CTHT_0042910 (Tubulin-tyrosine ligase-like protein) in Chaetomium thermophilum

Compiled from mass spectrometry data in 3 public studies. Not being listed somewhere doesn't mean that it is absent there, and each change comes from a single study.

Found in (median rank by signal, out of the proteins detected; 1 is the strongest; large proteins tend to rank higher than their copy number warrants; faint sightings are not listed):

* mycelium  no. 2300 of 3700 (1 study)
* cultured cells  no. 2700 of 5000 (1 study)

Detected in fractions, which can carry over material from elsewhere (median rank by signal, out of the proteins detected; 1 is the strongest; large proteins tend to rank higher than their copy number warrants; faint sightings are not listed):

* cultured cells, high-molecular-weight SEC fractions  no. 780 of 3000 (1 study)